Acinetobacter baumannii uppP (Undecaprenyl-diphosphatase)

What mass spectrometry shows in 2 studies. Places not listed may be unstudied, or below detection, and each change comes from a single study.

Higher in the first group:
* Acinetobacter baumannii ATCC 19606 cells | xanthocillin X-resistant mutants vs wild type | 1.9-fold (n=4)

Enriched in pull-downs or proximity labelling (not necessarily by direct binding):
* Acinetobacter baumannii ATCC 17978 cultures, streptavidin pull-downs after photoaffinity labelling | 1x MIC photoaffinity probe with UV vs DMSO control without probe | quantified only in 1x probe (n=4)
* Acinetobacter baumannii ATCC 17978 cultures, streptavidin pull-downs after photoaffinity labelling | 1x MIC photoaffinity probe with UV vs the same probe without UV | quantified only in 1x probe (n=4)